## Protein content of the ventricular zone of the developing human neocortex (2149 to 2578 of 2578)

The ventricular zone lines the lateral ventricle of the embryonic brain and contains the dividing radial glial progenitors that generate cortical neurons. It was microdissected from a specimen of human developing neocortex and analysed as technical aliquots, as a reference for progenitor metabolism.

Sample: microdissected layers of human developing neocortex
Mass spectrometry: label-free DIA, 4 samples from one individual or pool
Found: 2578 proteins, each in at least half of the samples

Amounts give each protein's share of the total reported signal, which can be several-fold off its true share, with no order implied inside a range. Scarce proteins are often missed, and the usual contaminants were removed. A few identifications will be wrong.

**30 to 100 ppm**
symbol	description
ABI1	Abl interactor 1
ABR	Active breakpoint cluster region-related protein
ACAD8	Isobutyryl-CoA dehydrogenase, mitochondrial
ACOT9	Acyl-coenzyme A thioesterase 9, mitochondrial
ADSS2	Adenylosuccinate synthetase isozyme 2
AGAP3	Arf-GAP with GTPase, ANK repeat and PH domain-containing protein 3
AGPAT4	1-acyl-sn-glycerol-3-phosphate acyltransferase delta
AIF1L	Allograft inflammatory factor 1-like
AKAP8	A-kinase anchor protein 8
ALDH16A1	Aldehyde dehydrogenase family 16 member A1
AP1S1	AP-1 complex subunit sigma-1A
AP3B1	AP-3 complex subunit beta-1
APPL1	DCC-interacting protein 13-alpha
ARL8B	ADP-ribosylation factor-like protein 8B
ARRB1	Beta-arrestin-1
ATP2A3	Sarcoplasmic/endoplasmic reticulum calcium ATPase 3
ATP5MK	ATP synthase F(0) complex subunit k, mitochondrial
ATP6V1H	V-type proton ATPase subunit H
BCL11A	BCL11 transcription factor A
BCL11B	B-cell lymphoma/leukemia 11B
C5orf24	UPF0461 protein C5orf24
CADPS2	Calcium-dependent secretion activator 2
CAMK1	Calcium/calmodulin-dependent protein kinase type 1
CAPNS1	Calpain small subunit 1
CASK	Peripheral plasma membrane protein CASK
CDC42BPB	Serine/threonine-protein kinase MRCK beta
CHCHD2	Coiled-coil-helix-coiled-coil-helix domain-containing protein 2
CHD1	Chromodomain-helicase-DNA-binding protein 1
CLVS2	Clavesin-2
CORO1B	Coronin-1B
COTL1	Coactosin-like protein
CYB5R1	NADH-cytochrome b5 reductase 1
CYRIB	CYFIP-related Rac1 interactor B
DHX16	Pre-mRNA-splicing factor ATP-dependent RNA helicase DHX16
DLGAP4	Disks large-associated protein 4
DUS3L	tRNA-dihydrouridine(47) synthase [NAD(P)(+)]-like
DUSP3	Dual specificity protein phosphatase 3
EHD3	EH domain-containing protein 3
EIF2B2	Translation initiation factor eIF2B subunit beta
EIPR1	EARP and GARP complex-interacting protein 1
ELOB	Elongin-B
ELP1	Elongator complex protein 1
EP300	Histone acetyltransferase p300
EXOC3	Exocyst complex component 3
FADS2	Acyl-CoA 6-desaturase
FAM120A	Constitutive coactivator of PPAR-gamma-like protein 1
FAM3C	Protein FAM3C
FAM98A	Protein FAM98A
FMNL2	Formin-like protein 2
FNBP1L	Formin-binding protein 1-like
FXR2	RNA-binding protein FXR2
GOLGA2	Golgin subfamily A member 2
GOLM1	Golgi membrane protein 1
GPD1L	Glycerol-3-phosphate dehydrogenase 1-like protein
GRIPAP1	GRIP1-associated protein 1
GTDC1	tRNA-queuosine alpha-mannosyltransferase
H2BC14	Histone H2B type 1-M
HDAC6	Protein deacetylase HDAC6
HEATR1	HEAT repeat-containing protein 1
HIKESHI	Protein Hikeshi
HMG20A	High mobility group protein 20A
HTRA2	Serine protease HTRA2, mitochondrial
IGBP1	Immunoglobulin-binding protein 1
IGF1R	Insulin-like growth factor 1 receptor
INA	Alpha-internexin
KDM1B	Lysine-specific histone demethylase 2
KMT2A	Histone-lysine N-methyltransferase 2A
LIN7A	Protein lin-7 homolog A
LRRC4B	Leucine-rich repeat-containing protein 4B
LRWD1	Leucine-rich repeat and WD repeat-containing protein 1
MAGI1	Membrane-associated guanylate kinase, WW and PDZ domain-containing protein 1
MAP1LC3A	Microtubule-associated protein 1 light chain 3 alpha
MAPRE2	Microtubule-associated protein RP/EB family member 2
MBTD1	MBT domain-containing protein 1
MFF	Mitochondrial fission factor
MON2	Protein MON2 homolog
MTPN	Myotrophin
MUC16	Mucin-16
MYD88	Myeloid differentiation primary response protein MyD88
MYH14	Myosin-14
MYH16	Putative uncharacterized protein MYH16
MYL6B	Myosin light chain 6B
MYO6	Unconventional myosin-VI
NACAD	NAC-alpha domain-containing protein 1
NCAM2	Neural cell adhesion molecule 2
NCCRP1	F-box only protein 50
NDUFA4	Cytochrome c oxidase subunit NDUFA4
NDUFS4	NADH dehydrogenase [ubiquinone] iron-sulfur protein 4, mitochondrial
NEDD4	E3 ubiquitin-protein ligase NEDD4
NEMF	Ribosome quality control complex subunit NEMF
NFIC	Nuclear factor 1 C-type
NMRAL1	NmrA-like family domain-containing protein 1
NOL4L	Nucleolar protein 4-like
NSD3	Histone-lysine N-methyltransferase NSD3
NT5C2	Cytosolic purine 5'-nucleotidase
NUDT4B	Diphosphoinositol polyphosphate phosphohydrolase NUDT4B
PARP2	Poly [ADP-ribose] polymerase 2
PDE1A	Dual specificity calcium/calmodulin-dependent 3',5'-cyclic nucleotide phosphodiesterase 1A
PGAP1	GPI inositol-deacylase
PI4KA	Phosphatidylinositol 4-kinase alpha
PIP4K2A	Phosphatidylinositol 5-phosphate 4-kinase type-2 alpha
POF1B	Protein POF1B
PPAN	Suppressor of SWI4 1 homolog
PPCS	Phosphopantothenate--cysteine ligase
PPP1R21	Protein phosphatase 1 regulatory subunit 21
PPP2R5C	Serine/threonine-protein phosphatase 2A 56 kDa regulatory subunit gamma isoform
PREP	Prolyl endopeptidase
PRKACB	cAMP-dependent protein kinase catalytic subunit beta
PRKAG1	5'-AMP-activated protein kinase subunit gamma-1
PRKCA	Protein kinase C alpha type
PTBP3	Polypyrimidine tract-binding protein 3
RAB2B	Ras-related protein Rab-2B
RAC2	Ras-related C3 botulinum toxin substrate 2
RBFOX1	RNA binding protein fox-1 homolog 1
RBFOX3	RNA binding protein fox-1 homolog 3
RBM6	RNA-binding protein 6
RING1	E3 ubiquitin-protein ligase RING1
RNF20	E3 ubiquitin-protein ligase BRE1A
RTF2	Replication termination factor 2
RUFY1	RUN and FYVE domain-containing protein 1
SARM1	NAD(+) hydrolase SARM1
SCAF8	SR-related and CTD-associated factor 8
SCD5	Stearoyl-CoA desaturase 5
SEL1L	Protein sel-1 homolog 1
SEPTIN8	Septin-8
SH3BGRL3	SH3 domain-binding glutamic acid-rich-like protein 3
SH3GL2	Endophilin-A1
SKIC3	Superkiller complex protein 3
SLC25A22	Mitochondrial glutamate carrier 1
SMNDC1	Survival of motor neuron-related-splicing factor 30
SNX6	Sorting nexin-6
SOD1	Superoxide dismutase [Cu-Zn]
SORBS1	Sorbin and SH3 domain-containing protein 1
SP3	Transcription factor Sp3
SPIRE1	Protein spire homolog 1
SRPRB	Signal recognition particle receptor subunit beta
STK24	Serine/threonine-protein kinase 24
STX12	Syntaxin-12
SUCLG1	Succinate--CoA ligase [ADP/GDP-forming] subunit alpha, mitochondrial
SUN1	SUN domain-containing protein 1
SURF4	Surfeit locus protein 4
TCAF1	TRPM8 channel-associated factor 1
TLK2	Serine/threonine-protein kinase tousled-like 2
TMSB10	Thymosin beta-10
TNIK	TRAF2 and NCK-interacting protein kinase
TOX3	TOX high mobility group box family member 3
TPD52L2	Tumor protein D54
TRIO	Triple functional domain protein
TUBB8B	Tubulin beta 8B
UQCRB	Cytochrome b-c1 complex subunit 7
VPS33B	Vacuolar protein sorting-associated protein 33B
YTHDF3	YTH domain-containing family protein 3
ZC2HC1A	Zinc finger C2HC domain-containing protein 1A
ZC3H11C	Zinc finger CCCH domain-containing protein 11C
ZMYM2	Zinc finger MYM-type protein 2
ZMYND8	MYND-type zinc finger-containing chromatin reader ZMYND8
ZNF219	Zinc finger protein 219

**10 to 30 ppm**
gene name	description
A2ML1	Alpha-2-macroglobulin-like protein 1
ABCB7	Iron-sulfur clusters transporter ABCB7, mitochondrial
ABHD6	Monoacylglycerol lipase ABHD6
ACTA1	Actin, alpha skeletal muscle
ACTB	Actin, cytoplasmic 1
ACTG1	Actin, cytoplasmic 2
AGAP1	Arf-GAP with GTPase, ANK repeat and PH domain-containing protein 1
ALDH1A1	Aldehyde dehydrogenase 1A1
AMER2	APC membrane recruitment protein 2
ARFGEF1	Brefeldin A-inhibited guanine nucleotide-exchange protein 1
ARID1B	AT-rich interactive domain-containing protein 1B
ARID2	AT-rich interactive domain-containing protein 2
ARRB2	Beta-arrestin-2
ATCAY	Caytaxin
ATL1	Atlastin-1
ATP1B1	Sodium/potassium-transporting ATPase subunit beta-1
ATP2C1	Calcium-transporting ATPase type 2C member 1
ATP6V0D1	V-type proton ATPase subunit d 1
ATP6V1G1	V-type proton ATPase subunit G 1
BCL7A	B-cell CLL/lymphoma 7 protein family member A
BPGM	Bisphosphoglycerate mutase
BPTF	Nucleosome-remodeling factor subunit BPTF
BYSL	Bystin
CAMK2G	Calcium/calmodulin-dependent protein kinase type II subunit gamma
CAMKV	CaM kinase-like vesicle-associated protein
CAMSAP2	Calmodulin-regulated spectrin-associated protein 2
CARS1	Cysteine--tRNA ligase, cytoplasmic
CCNK	Cyclin-K
CDK5	Cyclin-dependent kinase 5
CHCHD6	MICOS complex subunit MIC25
CKMT1A	Creatine kinase U-type, mitochondrial
CLIP1	CAP-Gly domain-containing linker protein 1
CNOT7	CCR4-NOT transcription complex subunit 7
CNTN1	Contactin-1
COPS7B	COP9 signalosome complex subunit 7b
COPZ1	Coatomer subunit zeta-1
CSNK1D	Casein kinase I isoform delta
CTNNA2	Catenin alpha-2
CTTNBP2	Cortactin-binding protein 2
CWC15	Spliceosome-associated protein CWC15 homolog
CXXC1	CXXC-type zinc finger protein 1
DCC	Netrin receptor DCC
DCLK2	Serine/threonine-protein kinase DCLK2
DCUN1D1	DCN1-like protein 1
DHX8	ATP-dependent RNA helicase DHX8
DIP2B	Disco-interacting protein 2 homolog B
DIRAS1	GTP-binding protein Di-Ras1
DNAH12	Dynein axonemal heavy chain 12
DNAJB3	DnaJ homolog subfamily B member 3
DNM3	Dynamin-3
DOCK1	Dedicator of cytokinesis protein 1
DPP6	A-type potassium channel modulatory protein DPP6
DST	Dystonin
EIF4G3	Eukaryotic translation initiation factor 4 gamma 3
ELAVL4	ELAV-like protein 4
EMC7	Endoplasmic reticulum membrane protein complex subunit 7
EMSY	BRCA2-interacting transcriptional repressor EMSY
EPB41L2	Band 4.1-like protein 2
ERC2	ERC protein 2
EXD2	Exonuclease 3'-5' domain-containing protein 2
FAM171A2	Protein FAM171A2
FBLL1	RNA 2'-O-methyltransferase FBLL1
FKBP15	FK506-binding protein 15
FLNC	Filamin-C
FMNL3	Formin-like protein 3
FUNDC2	FUN14 domain-containing protein 2
GAP43	Neuromodulin
GDAP1	Ganglioside-induced differentiation-associated protein 1
GDPD1	Lysophospholipase D GDPD1
GNB4	Guanine nucleotide-binding protein subunit beta-4
GOLPH3	Golgi phosphoprotein 3
GPC2	Glypican-2
GRIK3	Glutamate receptor ionotropic, kainate 3
GSDME	Gasdermin-E
H1-6	Histone H1t
H2BC5	Histone H2B type 1-D
HDAC1	Histone deacetylase 1
HDAC2	Histone deacetylase 2
HDAC3	Histone deacetylase 3
HGS	Hepatocyte growth factor-regulated tyrosine kinase substrate
HMOX2	Heme oxygenase 2
HNRNPCL1	Heterogeneous nuclear ribonucleoprotein C-like 1
IAH1	Isoamyl acetate-hydrolyzing esterase 1 homolog
IGF2R	Cation-independent mannose-6-phosphate receptor
IGHG3	Immunoglobulin heavy constant gamma 3
INSR	Insulin receptor
IRGQ	Immunity-related GTPase family Q protein
ITSN1	Intersectin-1
KAZN	Kazrin
KBTBD6	Kelch repeat and BTB domain-containing protein 6
KPNA4	Importin subunit alpha-3
KPNA6	Importin subunit alpha-7
LARP4B	La-related protein 4B
LDB2	LIM domain-binding protein 2
LEMD3	Inner nuclear membrane protein Man1
LYPLA2	Acyl-protein thioesterase 2
MAGED1	Melanoma-associated antigen D1
MAPRE3	Microtubule-associated protein RP/EB family member 3
MAVS	Mitochondrial antiviral-signaling protein
MCTS1	Malignant T-cell-amplified sequence 1
MCTS2	Malignant T-cell-amplified sequence 2
MED24	Mediator of RNA polymerase II transcription subunit 24
MIA3	Transport and Golgi organization protein 1 homolog
MRPL21	Large ribosomal subunit protein bL21m
MTCL2	Microtubule cross-linking factor 2
MYH11	Myosin-11
MYO5A	Unconventional myosin-Va
NBEA	Neurobeachin
NCDN	Neurochondrin
NCS1	Neuronal calcium sensor 1
NDRG1	Protein NDRG1
NDUFS6	NADH dehydrogenase [ubiquinone] iron-sulfur protein 6, mitochondrial
NECAP1	Adaptin ear-binding coat-associated protein 1
NELFA	Negative elongation factor A
NMT2	Glycylpeptide N-tetradecanoyltransferase 2
NRCAM	Neuronal cell adhesion molecule
NVL	Nuclear valosin-containing protein-like
OCIAD2	OCIA domain-containing protein 2
OGFR	Opioid growth factor receptor
ORC4	Origin recognition complex subunit 4
OTUD6B	Deubiquitinase OTUD6B
PACS1	Phosphofurin acidic cluster sorting protein 1
PCBP3	Poly(rC)-binding protein 3
PCNX2	Pecanex-like protein 2
PDPK1	3-phosphoinositide-dependent protein kinase 1
PHC3	Polyhomeotic-like protein 3
PHF20L1	PHD finger protein 20-like protein 1
PIAS2	E3 SUMO-protein ligase PIAS2
PIAS4	E3 SUMO-protein ligase PIAS4
PITPNC1	Cytoplasmic phosphatidylinositol transfer protein 1
PKLR	Pyruvate kinase PKLR
PLXNA3	Plexin-A3
PNPLA8	Calcium-independent phospholipase A2-gamma
PPIAL4E	Peptidyl-prolyl cis-trans isomerase A-like 4E
PPP1R2	Protein phosphatase inhibitor 2
PRCC	Proline-rich protein PRCC
PSMB7	Proteasome subunit beta type-7
PSMD10	26S proteasome non-ATPase regulatory subunit 10
PSMD9	26S proteasome non-ATPase regulatory subunit 9
PTPRS	Receptor-type tyrosine-protein phosphatase S
PUM2	Pumilio homolog 2
PURA	Transcriptional activator protein Pur-alpha
PURB	Transcriptional regulator protein Pur-beta
PYGM	Glycogen phosphorylase, muscle form
RAB12	Ras-related protein Rab-12
RAB1A	Ras-related protein Rab-1A
RALB	Ras-related protein Ral-B
RANBP6	Ran-binding protein 6
RBP1	Retinol-binding protein 1
RFX1	MHC class II regulatory factor RFX1
RHOT2	Mitochondrial Rho GTPase 2
RPL37A	Large ribosomal subunit protein eL43
RPS15	Small ribosomal subunit protein uS19
RRBP1	Ribosome-binding protein 1
SARS2	Serine--tRNA ligase, mitochondrial
SCAF4	SR-related and CTD-associated factor 4
SCAMP1	Secretory carrier-associated membrane protein 1
SCAPER	S phase cyclin A-associated protein in the endoplasmic reticulum
SCYL3	Protein-associating with the carboxyl-terminal domain of ezrin
SEC24A	Protein transport protein Sec24A
SEC61A2	Protein transport protein Sec61 subunit alpha isoform 2
SEC62	Translocation protein SEC62
SETMAR	Histone-lysine N-methyltransferase SETMAR
SHTN1	Shootin-1
SLC25A13	Electrogenic aspartate/glutamate antiporter SLC25A13, mitochondrial
SMARCD3	SWI/SNF-related matrix-associated actin-dependent regulator of chromatin subfamily D member 3
SNCA	Alpha-synuclein
SPAG9	C-Jun-amino-terminal kinase-interacting protein 4
SRCAP	Helicase SRCAP
STT3B	Dolichyl-diphosphooligosaccharide--protein glycosyltransferase subunit STT3B
SUCLG2	Succinate--CoA ligase [GDP-forming] subunit beta, mitochondrial
SUZ12	Polycomb protein SUZ12
SYNJ1	Synaptojanin-1
TAF2	Transcription initiation factor TFIID subunit 2
TAF6L	TAF6-like RNA polymerase II p300/CBP-associated factor-associated factor 65 kDa subunit 6L
TAF9B	Transcription initiation factor TFIID subunit 9B
TBC1D10B	TBC1 domain family member 10B
TBR1	T-box brain protein 1
TCEAL5	Transcription elongation factor A protein-like 5
TMOD2	Tropomodulin-2
TMOD3	Tropomodulin-3
TP53I11	Tumor protein p53-inducible protein 11
TRNT1	CCA tRNA nucleotidyltransferase 1, mitochondrial
TSC2	Tuberin
TSFM	Elongation factor Ts, mitochondrial
TSPAN18	Tetraspanin-18
TUBB1	Tubulin beta-1 chain
TUBB4A	Tubulin beta-4A chain
TUBB8	Tubulin beta-8 chain
TWF2	Twinfilin-2
UBE2D4	Ubiquitin-conjugating enzyme E2 D4
UCHL5	Ubiquitin carboxyl-terminal hydrolase isozyme L5
UCKL1	Uridine-cytidine kinase-like 1
USP11	Ubiquitin carboxyl-terminal hydrolase 11
USP15	Ubiquitin carboxyl-terminal hydrolase 15
VAMP2	Vesicle-associated membrane protein 2
VSNL1	Visinin-like protein 1
XPNPEP1	Xaa-Pro aminopeptidase 1
ZBTB18	Zinc finger and BTB domain-containing protein 18
ZBTB42	Zinc finger and BTB domain-containing protein 42
ZC3HC1	Zinc finger C3HC-type protein 1
ZEB2	Zinc finger E-box-binding homeobox 2
ZNF512B	Zinc finger protein 512B
ZNF629	Zinc finger protein 629

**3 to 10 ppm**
symbol	protein name
AGO4	Protein argonaute-4
ANKRD44	Serine/threonine-protein phosphatase 6 regulatory ankyrin repeat subunit B
ARPC1B	Actin-related protein 2/3 complex subunit 1B
BRD2	Bromodomain-containing protein 2
CACTIN	Splicing factor Cactin
CALB2	Calretinin
CAMLG	Guided entry of tail-anchored proteins factor CAMLG
CHD8	Chromodomain-helicase-DNA-binding protein 8
CSTF2T	Cleavage stimulation factor subunit 2 tau variant
DDX4	Probable ATP-dependent RNA helicase DDX4
DENR	Density-regulated protein
DHPS	Deoxyhypusine synthase
DIP2A	Disco-interacting protein 2 homolog A
DPP10	Inactive dipeptidyl peptidase 10
ELAVL2	ELAV-like protein 2
EPB41L1	Band 4.1-like protein 1
FAM32A	Protein FAM32A
FAT3	Protocadherin Fat 3
GABARAP	Gamma-aminobutyric acid receptor-associated protein
GBF1	Golgi-specific brefeldin A-resistance guanine nucleotide exchange factor 1
GRIA2	Glutamate receptor 2
HERC1	Probable E3 ubiquitin-protein ligase HERC1
KALRN	Kalirin
KCTD12	BTB/POZ domain-containing protein KCTD12
KDM5D	Lysine-specific demethylase 5D
KIDINS220	Kinase D-interacting substrate of 220 kDa
KIF5A	Kinesin heavy chain isoform 5A
KLC2	Kinesin light chain 2
LMO3	LIM domain only protein 3
LSM14A	Protein LSM14 homolog A
MAP2K1	Dual specificity mitogen-activated protein kinase kinase 1
NAV1	Neuron navigator 1
NAXD	ATP-dependent (S)-NAD(P)H-hydrate dehydratase
NUAK1	NUAK family SNF1-like kinase 1
PDILT	Protein disulfide-isomerase-like protein of the testis
PLG	Plasminogen
PPP1R10	Serine/threonine-protein phosphatase 1 regulatory subunit 10
PPP3CB	Serine/threonine-protein phosphatase 2B catalytic subunit beta isoform
PPP3CC	Serine/threonine-protein phosphatase 2B catalytic subunit gamma isoform
PUM3	Pumilio homolog 3
RAB35	Ras-related protein Rab-35
RAB3C	Ras-related protein Rab-3C
SEPTIN6	Septin-6
SGF29	SAGA-associated factor 29
SH3PXD2A	SH3 and PX domain-containing protein 2A
SMARCD2	SWI/SNF-related matrix-associated actin-dependent regulator of chromatin subfamily D member 2
SNAP91	Clathrin coat assembly protein AP180
SOX13	Transcription factor SOX-13
SRGAP1	SLIT-ROBO Rho GTPase-activating protein 1
SRPK1	SRSF protein kinase 1
TMED3	Transmembrane emp24 domain-containing protein 3
USP4	Ubiquitin carboxyl-terminal hydrolase 4
VCPIP1	Deubiquitinating protein VCPIP1
XPR1	Solute carrier family 53 member 1
YTHDF1	YTH domain-containing family protein 1

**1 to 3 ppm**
gene name	protein name
ACTL6B	Actin-like protein 6B
ANK3	Ankyrin-3
CAMK2B	Calcium/calmodulin-dependent protein kinase type II subunit beta
HNRNPA1L2	Heterogeneous nuclear ribonucleoprotein A1-like 2
MAPT	Microtubule-associated protein tau
PLXNA2	Plexin-A2
PRKACA	cAMP-dependent protein kinase catalytic subunit alpha
PRPSAP1	Phosphoribosyl pyrophosphate synthase-associated protein 1
RAB1B	Ras-related protein Rab-1B
RAB1C	Putative Ras-related protein Rab-1C
SYVN1	E3 ubiquitin-protein ligase synoviolin
TIMM44	Mitochondrial import inner membrane translocase subunit TIM44

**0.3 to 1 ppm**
gene	description
PHYHIP	Phytanoyl-CoA hydroxylase-interacting protein
RALYL	RNA-binding Raly-like protein